Title: Plasma proteome of children with febrile E. coli urinary tract infection

Blood plasma was taken from febrile children whose urinary tract infection was confirmed by dipstick and urine culture growing Escherichia coli. These children were the bacterial comparison group in a nationwide Danish study of multisystem inflammatory syndrome in children (MIS-C). Undepleted EDTA plasma was digested and measured by data-independent label-free mass spectrometry.

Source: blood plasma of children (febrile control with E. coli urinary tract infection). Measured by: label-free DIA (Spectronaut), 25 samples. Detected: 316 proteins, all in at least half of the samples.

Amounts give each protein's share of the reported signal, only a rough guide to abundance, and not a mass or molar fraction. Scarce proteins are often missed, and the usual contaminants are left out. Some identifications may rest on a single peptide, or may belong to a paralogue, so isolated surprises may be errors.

Gene	Accession	Protein	Share (%)	Seen in
ALB	P02768	Albumin	29	25/25
IGKC	P01834	Immunoglobulin kappa constant	10	25/25
P0DOX5	P0DOX5	Immunoglobulin gamma-1 heavy chain	7.8	25/25
HP	P00738	Haptoglobin	6	25/25
SERPINA1	P01009	Alpha-1-antitrypsin	3.2	25/25
P0DOX7	P0DOX7	Immunoglobulin kappa light chain	3	25/25
FGB	P02675	Fibrinogen beta chain	2.5	25/25
ORM2	P19652	Alpha-1-acid glycoprotein 2	2.1	25/25
TF	P02787	Serotransferrin	2	25/25
APOA1	P02647	Apolipoprotein A-I	1.7	25/25
ORM1	P02763	Alpha-1-acid glycoprotein 1	1.6	25/25
IGHG2	P01859	Immunoglobulin heavy constant gamma 2	1.5	25/25
IGLC2/IGLC3	P0DOY2	Immunoglobulin lambda constant 2	1.3	25/25
IGHA1	P01876	Immunoglobulin heavy constant alpha 1	1.1	25/25
P0DOX6	P0DOX6	Immunoglobulin mu heavy chain	0.94	25/25
FGA	P02671	Fibrinogen alpha chain	0.84	25/25
SERPINA3	P01011	Alpha-1-antichymotrypsin	0.75	25/25
P0DOX2	P0DOX2	Immunoglobulin alpha-2 heavy chain	0.73	25/25
SAA1	P0DJI8	Serum amyloid A-1 protein	0.7	25/25
IGHG3	P01860	Immunoglobulin heavy constant gamma 3	0.68	25/25
IGLL5	B9A064	Immunoglobulin lambda-like polypeptide 5	0.58	25/25
APOA2	P02652	Apolipoprotein A-II	0.55	25/25
IGKV4-1	P06312	Immunoglobulin kappa variable 4-1	0.51	25/25
IGHM	P01871	Immunoglobulin heavy constant mu	0.49	25/25
CRP	P02741	C-reactive protein	0.47	25/25
A2M	P01023	Alpha-2-macroglobulin	0.46	25/25
FGG	P02679	Fibrinogen gamma chain	0.46	25/25
IGHG4	P01861	Immunoglobulin heavy constant gamma 4	0.42	25/25
HBG1	P69891	Hemoglobin subunit gamma-1	0.41	25/25
C3	P01024	Complement C3	0.39	25/25
VTN	P04004	Vitronectin	0.37	25/25
C4BPA	P04003	C4b-binding protein alpha chain	0.37	25/25
IGKV3-20	P01619	Immunoglobulin kappa variable 3-20	0.36	25/25
A1BG	P04217	Alpha-1B-glycoprotein	0.36	25/25
HPX	P02790	Hemopexin	0.32	25/25
SAA2	P0DJI9	Serum amyloid A-2 protein	0.32	25/25
IGKV3D-11/IGKV3-11	A0A0A0MRZ8	Immunoglobulin kappa variable 3D-11	0.31	25/25
KNG1	P01042	Kininogen-1	0.29	25/25
IGKV3-15	P01624	Immunoglobulin kappa variable 3-15	0.28	25/25
SERPING1	P05155	Plasma protease C1 inhibitor	0.28	25/25
AFP	P02771	Alpha-fetoprotein	0.28	24/25
IGHV3-7	P01780	Immunoglobulin heavy variable 3-7	0.27	25/25
GC	P02774	Vitamin D-binding protein	0.25	25/25
APOC3	P02656	Apolipoprotein C-III	0.24	25/25
AHSG	P02765	Alpha-2-HS-glycoprotein	0.24	25/25
APOH	P02749	Beta-2-glycoprotein 1	0.23	25/25
HBB	P68871	Hemoglobin subunit beta	0.22	25/25
CP	P00450	Ceruloplasmin	0.2	25/25
JCHAIN	P01591	Immunoglobulin J chain	0.18	25/25
C4A	P0C0L4	Complement C4-A	0.17	25/25
IGLV3-21	P80748	Immunoglobulin lambda variable 3-21	0.17	24/25
IGHV3-23	P01764	Immunoglobulin heavy variable 3-23	0.16	25/25
HBD	P02042	Hemoglobin subunit delta	0.16	25/25
CFB	P00751	Complement factor B	0.16	25/25
IGKV1D-33/IGKV1-33	P01593	Immunoglobulin kappa variable 1D-33	0.15	25/25
LRG1	P02750	Leucine-rich alpha-2-glycoprotein	0.15	25/25
AMBP	P02760	Protein AMBP	0.14	25/25
SERPINC1	P01008	Antithrombin-III	0.14	25/25
F2	P00734	Prothrombin	0.14	25/25
IGKV2-40/IGKV2D-40	A0A087WW87	Immunoglobulin kappa variable 2-40	0.14	25/25
IGHV3-74	A0A0B4J1X5	Immunoglobulin heavy variable 3-74	0.14	25/25
IGKV2-28/IGKV2D-28	A0A075B6P5	Immunoglobulin kappa variable 2-28	0.13	25/25
CFH	P08603	Complement factor H	0.13	25/25
IGHV3-9/IGHV3-43D	P01782	Immunoglobulin heavy variable 3-9	0.13	25/25
IGLV1-47	P01700	Immunoglobulin lambda variable 1-47	0.12	25/25
APOC1	P02654	Apolipoprotein C-I	0.12	25/25
IGHV3-64D	A0A0J9YX35	Immunoglobulin heavy variable 3-64D	0.12	25/25
AZGP1	P25311	Zinc-alpha-2-glycoprotein	0.11	25/25
SAA4	P35542	Serum amyloid A-4 protein	0.11	25/25
ITIH4	Q14624	Inter-alpha-trypsin inhibitor heavy chain H4	0.11	25/25
PLG	P00747	Plasminogen	0.1	25/25
C9	P02748	Complement component C9	0.1	25/25
LBP	P18428	Lipopolysaccharide-binding protein	0.1	25/25
IGKV1-39/IGKV1D-39	P01597	Immunoglobulin kappa variable 1-39	0.1	25/25
IGKV1-5	P01602	Immunoglobulin kappa variable 1-5	0.098	25/25
SERPINF2	P08697	Alpha-2-antiplasmin	0.097	25/25
IGLV2-14	P01704	Immunoglobulin lambda variable 2-14	0.096	23/25
IGHV4-34	P06331	Immunoglobulin heavy variable 4-34	0.096	25/25
AGT	P01019	Angiotensinogen	0.093	25/25
APOD	P05090	Apolipoprotein D	0.091	25/25
CLU	P10909	Clusterin	0.088	25/25
IGHV5-51	A0A0C4DH38	Immunoglobulin heavy variable 5-51	0.087	25/25
APOB	P04114	Apolipoprotein B-100	0.085	25/25
FN1	P02751	Fibronectin	0.084	25/25
CD5L	O43866	CD5 antigen-like	0.084	25/25
ITIH1	P19827	Inter-alpha-trypsin inhibitor heavy chain H1	0.082	25/25
APOA4	P06727	Apolipoprotein A-IV	0.079	25/25
CFI	P05156	Complement factor I	0.078	25/25
APOM	O95445	Apolipoprotein M	0.077	25/25
C4B	P0C0L5	Complement C4-B	0.074	25/25
IGLV1-40	P01703	Immunoglobulin lambda variable 1-40	0.071	25/25
HBA1	P69905	Hemoglobin subunit alpha	0.071	25/25
APOC2	P02655	Apolipoprotein C-II	0.071	25/25
IGKV1-27	A0A075B6S5	Immunoglobulin kappa variable 1-27	0.067	25/25
SERPIND1	P05546	Heparin cofactor 2	0.067	25/25
IGHV3-35	A0A0C4DH35	Probable non-functional immunoglobulin heavy variable 3-35	0.066	25/25
AFM	P43652	Afamin	0.066	25/25
IGHV3-49	A0A0A0MS15	Immunoglobulin heavy variable 3-49	0.065	25/25
IGLV3-9	A0A075B6K5	Immunoglobulin lambda variable 3-9	0.065	25/25
C6	P13671	Complement component C6	0.062	25/25
IGLV3-25	P01717	Immunoglobulin lambda variable 3-25	0.059	25/25
PON1	P27169	Serum paraoxonase/arylesterase 1	0.059	25/25
APCS	P02743	Serum amyloid P-component	0.058	25/25
GPX3	P22352	Glutathione peroxidase 3	0.057	25/25
ACTBL2	Q562R1	Beta-actin-like protein 2	0.056	22/25
HPR	P00739	Haptoglobin-related protein	0.054	25/25
ITIH2	P19823	Inter-alpha-trypsin inhibitor heavy chain H2	0.053	25/25
HRG	P04196	Histidine-rich glycoprotein	0.052	25/25
APOE	P02649	Apolipoprotein E	0.052	25/25
GSN	P06396	Gelsolin	0.05	25/25
C1S	P09871	Complement C1s subcomponent	0.05	25/25
SERPINA6	P08185	Corticosteroid-binding globulin	0.047	25/25
IGKV1D-16	P01601	Immunoglobulin kappa variable 1D-16	0.047	25/25
KRT18	P05783	Keratin, type I cytoskeletal 18	0.046	18/25
C1QC	P02747	Complement C1q subcomponent subunit C	0.045	25/25
IGLV1-51	P01701	Immunoglobulin lambda variable 1-51	0.042	23/25
PGLYRP2	Q96PD5	N-acetylmuramoyl-L-alanine amidase	0.042	25/25
IGHV1-18	A0A0C4DH31	Immunoglobulin heavy variable 1-18	0.04	24/25
APOF	Q13790	Apolipoprotein F	0.039	25/25
GALE	Q14376	UDP-glucose 4-epimerase	0.038	25/25
IGHV5-10-1	A0A0J9YXX1	Immunoglobulin heavy variable 5-10-1	0.037	25/25
IGKV1-17	P01599	Immunoglobulin kappa variable 1-17	0.037	25/25
C1QA	P02745	Complement C1q subcomponent subunit A	0.036	25/25
IGHV1-69	P01742	Immunoglobulin heavy variable 1-69	0.036	25/25
C1R	P00736	Complement C1r subcomponent	0.036	25/25
C1QB	P02746	Complement C1q subcomponent subunit B	0.036	25/25
IGHV3-64	A0A075B6Q5	Immunoglobulin heavy variable 3-64	0.036	23/25
IGLV3-10	A0A075B6K4	Immunoglobulin lambda variable 3-10	0.036	25/25
C4BPB	P20851	C4b-binding protein beta chain	0.035	25/25
C8B	P07358	Complement component C8 beta chain	0.035	25/25
LUM	P51884	Lumican	0.035	25/25
ACTB	P60709	Actin, cytoplasmic 1	0.035	25/25
CPN2	P22792	Carboxypeptidase N subunit 2	0.035	25/25
IGHV3-15	A0A0B4J1V0	Immunoglobulin heavy variable 3-15	0.034	24/25
IGLV8-61	A0A075B6I0	Immunoglobulin lambda variable 8-61	0.033	25/25
RBP4	P02753	Retinol-binding protein 4	0.033	25/25
F12	P00748	Coagulation factor XII	0.033	25/25
TTR	P02766	Transthyretin	0.032	25/25
C8G	P07360	Complement component C8 gamma chain	0.031	25/25
ACTA2	P62736	Actin, aortic smooth muscle	0.031	25/25
PPIAL4E/PPIAL4D/PPIAL4F	A0A075B759	Peptidyl-prolyl cis-trans isomerase A-like 4E	0.031	24/25
CFHR1	Q03591	Complement factor H-related protein 1	0.028	25/25
KLKB1	P03952	Plasma kallikrein	0.028	25/25
PTPRF	P10586	Receptor-type tyrosine-protein phosphatase F	0.028	21/25
SHBG	P04278	Sex hormone-binding globulin	0.028	25/25
IGHV1-2	P23083	Immunoglobulin heavy variable 1-2	0.027	25/25
F13A1	P00488	Coagulation factor XIII A chain	0.027	25/25
IGLV3-1	P01715	Immunoglobulin lambda variable 3-1	0.027	25/25
IGLV6-57	P01721	Immunoglobulin lambda variable 6-57	0.026	25/25
IGHV1-46	P01743	Immunoglobulin heavy variable 1-46	0.025	25/25
IGKV2D-24/IGKV2-24	A0A075B6R9	Probable non-functional immunoglobulin kappa variable 2D-24	0.025	25/25
C7	P10643	Complement component C7	0.024	25/25
IGHV3-38	A0A0C4DH36	Probable non-functional immunoglobulin heavy variable 3-38	0.024	25/25
ITIH3	Q06033	Inter-alpha-trypsin inhibitor heavy chain H3	0.023	25/25
SERPINF1	P36955	Pigment epithelium-derived factor	0.023	25/25
IGKV1-16	P04430	Immunoglobulin kappa variable 1-16	0.023	25/25
C5	P01031	Complement C5	0.022	25/25
IGKV1-8/IGKV1-9	A0A0C4DH67	Immunoglobulin kappa variable 1-8	0.021	25/25
PLTP	P55058	Phospholipid transfer protein	0.021	25/25
IGKV2D-29	A0A075B6S2	Immunoglobulin kappa variable 2D-29	0.021	25/25
CD14	P08571	Monocyte differentiation antigen CD14	0.019	25/25
C2	P06681	Complement C2	0.019	25/25
IGHV1-8	P0DP01	Immunoglobulin heavy variable 1-8	0.018	21/25
IGLV3-19	P01714	Immunoglobulin lambda variable 3-19	0.018	25/25
IGLV2-18	A0A075B6J9	Immunoglobulin lambda variable 2-18	0.018	23/25
SERPINA4	P29622	Kallistatin	0.017	25/25
PF4	P02776	Platelet factor 4	0.017	25/25
PROS1	P07225	Vitamin K-dependent protein S	0.017	25/25
TMSB4X	P62328	Thymosin beta-4	0.017	18/25
F9	P00740	Coagulation factor IX	0.016	25/25
FETUB	Q9UGM5	Fetuin-B	0.016	25/25
PPBP	P02775	Platelet basic protein	0.016	24/25
SELENOP	P49908	Selenoprotein P	0.016	25/25
IGKV1D-13/IGKV1-13	A0A0B4J2D9	Immunoglobulin kappa variable 1D-13	0.016	22/25
ATRN	O75882	Attractin	0.016	25/25
ECM1	Q16610	Extracellular matrix protein 1	0.015	25/25
FBLN1	P23142	Fibulin-1	0.015	25/25
C1RL	Q9NZP8	Complement C1r subcomponent-like protein	0.014	25/25
APOL1	O14791	Apolipoprotein L1	0.014	25/25
IGHV4-4	A0A075B6R2	Immunoglobulin heavy variable 4-4	0.014	17/25
FCN2	Q15485	Ficolin-2	0.014	25/25
FCGR3A	P08637	Low affinity immunoglobulin gamma Fc region receptor III-A	0.014	25/25
SELL	P14151	L-selectin	0.013	25/25
FCN3	O75636	Ficolin-3	0.013	25/25
F10	P00742	Coagulation factor X	0.013	25/25
LGALS3BP	Q08380	Galectin-3-binding protein	0.013	25/25
CLEC3B	P05452	Tetranectin	0.013	25/25
QSOX1	O00391	Sulfhydryl oxidase 1	0.013	25/25
VWF	P04275	von Willebrand factor	0.013	25/25
LYZ	P61626	Lysozyme C	0.013	25/25
CPN1	P15169	Carboxypeptidase N catalytic chain	0.012	25/25
IGKV2D-30/IGKV2-30	A0A075B6S6	Immunoglobulin kappa variable 2D-30	0.012	25/25
IGHV2-26	A0A0B4J1V2	Immunoglobulin heavy variable 2-26	0.012	24/25
BCHE	P06276	Cholinesterase	0.012	25/25
C8A	P07357	Complement component C8 alpha chain	0.012	25/25
SERPINA10	Q9UK55	Protein Z-dependent protease inhibitor	0.011	24/25
IGHV1-24	A0A0C4DH33	Immunoglobulin heavy variable 1-24	0.011	24/25
SERPINA7	P05543	Thyroxine-binding globulin	0.011	25/25
DEFA1/DEFA3	P59665	Neutrophil defensin 1	0.011	24/25
APOC4	P55056	Apolipoprotein C-IV	0.01	25/25
BTD	P43251	Biotinidase	0.01	25/25
P0DOX3	P0DOX3	Immunoglobulin delta heavy chain	0.01	24/25
CPB2	Q96IY4	Carboxypeptidase B2	0.01	25/25
LCAT	P04180	Phosphatidylcholine-sterol acyltransferase	0.01	25/25
LPA	P08519	Apolipoprotein(a)	0.01	23/25
S100A8	P05109	Protein S100-A8	0.0098	24/25
PZP	P20742	Pregnancy zone protein	0.0095	23/25
RAP1B	P61224	Ras-related protein Rap-1b	0.0092	18/25
HABP2	Q14520	Factor VII-activating protease	0.009	25/25
IGLL1	P15814	Immunoglobulin lambda-like polypeptide 1	0.0088	17/25
IGFALS	P35858	Insulin-like growth factor-binding protein complex acid labile subunit	0.0085	25/25
S100A9	P06702	Protein S100-A9	0.0084	25/25
LYVE1	Q9Y5Y7	Lymphatic vessel endothelial hyaluronic acid receptor 1	0.0083	25/25
F5	P12259	Coagulation factor V	0.008	25/25
TPM4	P67936	Tropomyosin alpha-4 chain	0.0079	18/25
CHMP4A	Q9BY43	Charged multivesicular body protein 4a	0.0078	21/25
IGHV3-72	A0A0B4J1Y9	Immunoglobulin heavy variable 3-72	0.0078	25/25
LAMP2	P13473	Lysosome-associated membrane glycoprotein 2	0.0078	25/25
PFN1	P07737	Profilin-1	0.0076	18/25
TMEM198	Q66K66	Transmembrane protein 198	0.0073	16/25
F13B	P05160	Coagulation factor XIII B chain	0.0073	25/25
CFP	P27918	Properdin	0.0072	25/25
IGHV4-38-2	P0DP08	Immunoglobulin heavy variable 4-38-2	0.007	14/25
PROC	P04070	Vitamin K-dependent protein C	0.0069	25/25
IGHV1-3	A0A0C4DH29	Immunoglobulin heavy variable 1-3	0.0066	20/25
FGL1	Q08830	Fibrinogen-like protein 1	0.0065	23/25
MBL2	P11226	Mannose-binding protein C	0.0062	25/25
GPLD1	P80108	Phosphatidylinositol-glycan-specific phospholipase D	0.0062	25/25
TUBB4B	P68371	Tubulin beta-4B chain	0.0061	18/25
MST1	P26927	Hepatocyte growth factor-like protein	0.0059	23/25
IGKV6-21	A0A0C4DH24	Immunoglobulin kappa variable 6-21	0.0058	18/25
HGFAC	Q04756	Hepatocyte growth factor activator serine protease	0.0056	25/25
TGFBI	Q15582	Transforming growth factor-beta-induced protein ig-h3	0.0055	25/25
THBS1	P07996	Thrombospondin-1	0.0055	25/25
CDH5	P33151	Cadherin-5	0.0054	24/25
SERPINA5	P05154	Plasma serine protease inhibitor	0.0051	25/25
CFD	P00746	Complement factor D	0.005	25/25
DBH	P09172	Dopamine beta-hydroxylase	0.0049	23/25
CA1	P00915	Carbonic anhydrase 1	0.0049	22/25
TLN1	Q9Y490	Talin-1	0.0048	22/25
GGH	Q92820	Gamma-glutamyl hydrolase	0.0048	23/25
FCGBP	Q9Y6R7	IgGFc-binding protein	0.0046	25/25
IGFBP3	P17936	Insulin-like growth factor-binding protein 3	0.0043	18/25
PROZ	P22891	Vitamin K-dependent protein Z	0.0043	25/25
CNDP1	Q96KN2	Beta-Ala-His dipeptidase	0.0041	24/25
PIGR	P01833	Polymeric immunoglobulin receptor	0.004	21/25
TUBA1B	P68363	Tubulin alpha-1B chain	0.004	18/25
B2M	P61769	Beta-2-microglobulin	0.004	25/25
GAPDH	P04406	Glyceraldehyde-3-phosphate dehydrogenase	0.0039	22/25
PON3	Q15166	Serum paraoxonase/lactonase 3	0.0039	17/25
IGKV6D-21	A0A0A0MT36	Immunoglobulin kappa variable 6D-21	0.0037	20/25
CSF1R	P07333	Macrophage colony-stimulating factor 1 receptor	0.0037	14/25
CD44	P16070	CD44 antigen	0.0036	25/25
LDHB	P07195	L-lactate dehydrogenase B chain	0.0035	25/25
EFEMP1	Q12805	EGF-containing fibulin-like extracellular matrix protein 1	0.0035	21/25
PRDX1	Q06830	Peroxiredoxin-1	0.0033	20/25
GP1BA	P07359	Platelet glycoprotein Ib alpha chain	0.0033	24/25
ADIPOQ	Q15848	Adiponectin	0.0032	25/25
MASP1	P48740	Mannan-binding lectin serine protease 1	0.0032	25/25
PRDX2	P32119	Peroxiredoxin-2	0.0031	24/25
FERMT3	Q86UX7	Fermitin family homolog 3	0.003	16/25
UBB/UBC/RPS27A/…	P0CG47	Polyubiquitin-B	0.003	18/25
ACTG1	P63261	Actin, cytoplasmic 2	0.003	15/25
ICOSLG	O75144	ICOS ligand	0.003	18/25
MSN	P26038	Moesin	0.0029	19/25
PRG4	Q92954	Proteoglycan 4	0.0028	25/25
MYL6	P60660	Myosin light polypeptide 6	0.0028	15/25
ACTN4	O43707	Alpha-actinin-4	0.0028	19/25
PPIA	P62937	Peptidyl-prolyl cis-trans isomerase A	0.0027	18/25
MYH9	P35579	Myosin-9	0.0027	20/25
FLNA	P21333	Filamin-A	0.0027	22/25
TFRC	P02786	Transferrin receptor protein 1	0.0026	25/25
PI16	Q6UXB8	Peptidase inhibitor 16	0.0026	25/25
COLEC11	Q9BWP8	Collectin-11	0.0025	14/25
SPTB	P11277	Spectrin beta chain, erythrocytic	0.0025	13/25
LCP1	P13796	Plastin-2	0.0023	21/25
LDHA	P00338	L-lactate dehydrogenase A chain	0.002	23/25
APMAP	Q9HDC9	Adipocyte plasma membrane-associated protein	0.0019	23/25
HSPA5	P11021	Endoplasmic reticulum chaperone BiP	0.0019	21/25
ALDOA	P04075	Fructose-bisphosphate aldolase A	0.0018	24/25
PEPD	P12955	Xaa-Pro dipeptidase	0.0018	24/25
IGHV3-38-3	P0DTE1	Probable non-functional immunoglobulin heavy variable 3-38-3	0.0018	17/25
HSPA1A/HSPA1B	P0DMV8	Heat shock 70 kDa protein 1A	0.0018	20/25
PLEK	P08567	Pleckstrin	0.0017	16/25
VASN	Q6EMK4	Vasorin	0.0017	19/25
GP1BB	P13224	Platelet glycoprotein Ib beta chain	0.0016	14/25
CAP1	Q01518	Adenylyl cyclase-associated protein 1	0.0016	17/25
CAMP	P49913	Cathelicidin antimicrobial peptide	0.0016	24/25
ITGB3	P05106	Integrin beta-3	0.0015	18/25
VCL	P18206	Vinculin	0.0015	17/25
CRISP3	P54108	Cysteine-rich secretory protein 3	0.0014	15/25
IL1RAP	Q9NPH3	Interleukin-1 receptor accessory protein	0.0014	15/25
ANPEP	P15144	Aminopeptidase N	0.0014	22/25
YWHAE	P62258	14-3-3 protein epsilon	0.0014	16/25
MYL12B/MYL12A	O14950	Myosin regulatory light chain 12B	0.0014	17/25
MAN1A1	P33908	Mannosyl-oligosaccharide 1,2-alpha-mannosidase IA	0.0014	24/25
PARVB	Q9HBI1	Beta-parvin	0.0013	18/25
YWHAQ	P27348	14-3-3 protein theta	0.0012	15/25
PROCR	Q9UNN8	Endothelial protein C receptor	0.0011	19/25
YWHAZ	P63104	14-3-3 protein zeta/delta	0.001	16/25
GSTO1	P78417	Glutathione S-transferase omega-1	0.001	14/25
COL6A3	P12111	Collagen alpha-3(VI) chain	0.00081	14/25
TNC	P24821	Tenascin	0.00081	16/25
ZYX	Q15942	Zyxin	0.00077	17/25
ACTN1	P12814	Alpha-actinin-1	0.00073	15/25
CD109	Q6YHK3	CD109 antigen	0.00064	17/25
SOD3	P08294	Extracellular superoxide dismutase [Cu-Zn]	0.00063	13/25
PGK1	P00558	Phosphoglycerate kinase 1	0.00059	16/25
NRP1	O14786	Neuropilin-1	0.00057	18/25
DPEP2	Q9H4A9	Dipeptidase 2	0.00047	18/25
NCAM1	P13591	Neural cell adhesion molecule 1	0.00031	21/25
PCOLCE	Q15113	Procollagen C-endopeptidase enhancer 1	0.0003	13/25
RARRES2	Q99969	Retinoic acid receptor responder protein 2	0.00022	24/25
GOLM1	Q8NBJ4	Golgi membrane protein 1	0.0002	14/25
HSPG2	P98160	Basement membrane-specific heparan sulfate proteoglycan core protein	0.00013	20/25
BASP1	P80723	Brain acid soluble protein 1	0.000068	16/25

Albumin, immunoglobulins, haptoglobin and alpha-1-antitrypsin head the list, as expected for undepleted plasma. Acute-phase proteins such as serum amyloid A, C-reactive protein and the alpha-1-acid glycoproteins rank high, consistent with an active bacterial infection. Fetal hemoglobin gamma chain and alpha-fetoprotein are prominent, which fits a cohort that includes infants.